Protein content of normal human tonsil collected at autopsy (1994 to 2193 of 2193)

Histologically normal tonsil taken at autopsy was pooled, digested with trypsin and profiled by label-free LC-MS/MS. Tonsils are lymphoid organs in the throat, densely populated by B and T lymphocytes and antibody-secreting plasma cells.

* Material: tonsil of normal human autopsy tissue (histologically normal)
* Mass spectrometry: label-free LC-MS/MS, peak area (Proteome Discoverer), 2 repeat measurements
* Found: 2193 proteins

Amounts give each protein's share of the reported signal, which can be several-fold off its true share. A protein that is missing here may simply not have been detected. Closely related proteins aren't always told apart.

UBXN7: 5.3 ppm; VPS36: 5.3 ppm; TBC1D9B: 5.3 ppm; MTPAP: 5.3 ppm; COPG2: 5.3 ppm; ITGB4: 5.3 ppm; PUS1: 5.2 ppm; CDK5RAP3: 5.2 ppm; CRYBG1: 5.2 ppm; STT3B: 5.1 ppm; SEPHS1: 5.1 ppm; SH3KBP1: 5.1 ppm; CC2D1A: 5 ppm.
RSL1D1: 5 ppm; CRELD2: 5 ppm; NUP93: 5 ppm; SRRM1: 4.9 ppm; QARS1: 4.9 ppm; COMP: 4.9 ppm; BTF3L4: 4.9 ppm; NUP160: 4.9 ppm; SERPINA7: 4.9 ppm; DDX19B: 4.9 ppm; DDX19A: 4.9 ppm; VASN: 4.9 ppm; DDX47: 4.8 ppm.
ACAP1: 4.8 ppm; TNFAIP8: 4.8 ppm; SRM: 4.8 ppm; RASAL3: 4.8 ppm; ECPAS: 4.7 ppm; BPNT1: 4.7 ppm; NAMPT: 4.7 ppm; ECM1: 4.7 ppm; MSRA: 4.6 ppm; IDH3B: 4.6 ppm; APIP: 4.6 ppm; STK26: 4.6 ppm; STK24: 4.6 ppm.
FAM120A: 4.5 ppm; OGFR: 4.5 ppm; TAB1: 4.5 ppm; AASDHPPT: 4.5 ppm; RIC8A: 4.5 ppm; ITGAX: 4.5 ppm; PGP: 4.5 ppm; STX18: 4.5 ppm; WASF2: 4.5 ppm; METAP2: 4.4 ppm; RENBP: 4.4 ppm; ACAD9: 4.4 ppm; GNL1: 4.4 ppm.
ADAP2: 4.4 ppm; ADPRH: 4.3 ppm; SART3: 4.3 ppm; RNASET2: 4.2 ppm; KPNA6: 4.2 ppm; KPNA1: 4.2 ppm; COMMD3: 4.2 ppm; PARVA: 4.2 ppm; NUP188: 4.2 ppm; KYNU: 4.2 ppm; DARS2: 4.2 ppm; PUF60: 4.2 ppm; BCL2L13: 4.2 ppm.
PLXNB2: 4.2 ppm; NSDHL: 4.1 ppm; BAG3: 4.1 ppm; BLM: 4.1 ppm; HSPBP1: 4.1 ppm; LZIC: 4.1 ppm; PPP2R5A: 4.1 ppm; IGHV3-9: 4.1 ppm; SCRN2: 4 ppm; UNC13D: 4 ppm; TRMT6: 4 ppm; PLCD1: 4 ppm; SRPRB: 4 ppm.
TIMM13: 4 ppm; PPFIBP1: 4 ppm; MESD: 3.9 ppm; DAB2: 3.9 ppm; ADGRE5: 3.9 ppm; ADGRE2: 3.9 ppm; HDDC2: 3.9 ppm; ISYNA1: 3.8 ppm; F9: 3.8 ppm; MON2: 3.8 ppm; NUP43: 3.8 ppm; STAT6: 3.8 ppm; ME1: 3.8 ppm.
ACIN1: 3.7 ppm; CFAP20: 3.7 ppm; NTPCR: 3.7 ppm; DDRGK1: 3.6 ppm; DIS3: 3.6 ppm; MAP2K2: 3.6 ppm; PITPNA: 3.6 ppm; GALE: 3.6 ppm; IPO4: 3.6 ppm; S100A7: 3.6 ppm; VAMP7: 3.5 ppm; GMIP: 3.5 ppm; SYNE3: 3.5 ppm.
GRPEL1: 3.5 ppm; CACNA2D1: 3.5 ppm; PROCR: 3.4 ppm; PXN: 3.4 ppm; HMBS: 3.4 ppm; SUPV3L1: 3.4 ppm; MYO1F: 3.3 ppm; MYO1E: 3.3 ppm; IGLV3-21: 3.3 ppm; NHP2: 3.3 ppm; DDI2: 3.3 ppm; SUPT6H: 3.3 ppm; MCU: 3.3 ppm.
TUBG1: 3.3 ppm; SCO1: 3.3 ppm; RAB3GAP2: 3.3 ppm; OAS2: 3.3 ppm; CLUH: 3.3 ppm; DHX38: 3.2 ppm; CLASP1: 3.2 ppm; CLASP2: 3.2 ppm; LRRC40: 3.1 ppm; PPME1: 3.1 ppm; OTUD7B: 3 ppm; RANBP3: 3 ppm; TPP2: 3 ppm.
SH3BGRL2: 3 ppm; MTREX: 3 ppm; RPL35A: 2.9 ppm; AGO2: 2.9 ppm; RAB3GAP1: 2.9 ppm; TCEA1: 2.9 ppm; GMPR: 2.9 ppm; TJP1: 2.9 ppm; MCM6: 2.9 ppm; CD2AP: 2.8 ppm; PPIH: 2.7 ppm; RRAGA: 2.7 ppm; CSNK2B: 2.6 ppm.
HEXA: 2.6 ppm; ENY2: 2.6 ppm; SBF1: 2.6 ppm; FTO: 2.6 ppm; MYO9B: 2.5 ppm; MYCBP: 2.5 ppm; STAT5A: 2.5 ppm; CD207: 2.5 ppm; SHBG: 2.5 ppm; NCOA5: 2.4 ppm; C11orf68: 2.3 ppm; MAP3K5: 2.3 ppm; DPYD: 2.3 ppm.
ARHGAP25: 2.3 ppm; LDAH: 2.3 ppm; LXN: 2.3 ppm; POLR2B: 2.2 ppm; SAFB: 2.2 ppm; PTER: 2.2 ppm; TIPRL: 2.2 ppm; CSTF2: 2.1 ppm; UBE4A: 2 ppm; PRMT5: 2 ppm; THOC2: 2 ppm; WDR37: 1.9 ppm; PRKRA: 1.9 ppm.
DOP1B: 1.9 ppm; EXOC2: 1.9 ppm; NUDC: 1.8 ppm; CLCN1: 1.8 ppm; DCUN1D1: 1.8 ppm; SLC30A9: 1.7 ppm; PIEZO2: 1.7 ppm; SEC24B: 1.7 ppm; PLCB3: 1.7 ppm; ICAM3: 1.7 ppm; STK38: 1.7 ppm; BCL2: 1.7 ppm; SART1: 1.5 ppm.
FUBP3: 1.5 ppm; MED4: 1.5 ppm; U2SURP: 1.5 ppm; TIGAR: 1.5 ppm; SDR39U1: 1.5 ppm; DMAC2L: 1.4 ppm; CFP: 1.3 ppm; GP1BA: 1.2 ppm; DIDO1: 1.1 ppm; STIM1: 1 ppm; WDFY4: 0.97 ppm; CACNA1S: 0.96 ppm; STAT2: 0.85 ppm.
PPP6R3: 0.85 ppm; P3H1: 0.77 ppm; SMARCD2: 0.63 ppm; KIFBP: 0.44 ppm; ZNFX1: 0.13 ppm.